**CAMTA4, Calmodulin-binding transcription activator 4, Arabidopsis thaliana**

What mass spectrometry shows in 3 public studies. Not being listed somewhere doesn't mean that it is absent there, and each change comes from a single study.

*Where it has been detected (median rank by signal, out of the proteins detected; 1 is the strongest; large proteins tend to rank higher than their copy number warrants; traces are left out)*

- seedling | rank 3000 of 5800 (1 study)

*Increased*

- imbibed (48 h) vs after-ripened seeds, monosomal fraction, in seeds of Arabidopsis thaliana accession Cvi-0: 2.5× (n=3)

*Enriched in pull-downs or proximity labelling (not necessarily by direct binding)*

- SPL-GFP anti-GFP pull-down vs input, in anti-GFP pull-downs from nuclear extracts of induced inflorescences of Arabidopsis thaliana pSPL:SPL-GFP pAP1:AP1-GR ap1 cal plants at 9 days after induction vs nuclear extracts of induced inflorescences of Arabidopsis thaliana pSPL:SPL-GFP pAP1:AP1-GR ap1 cal plants at 9 days after induction: 3.8× (n=4)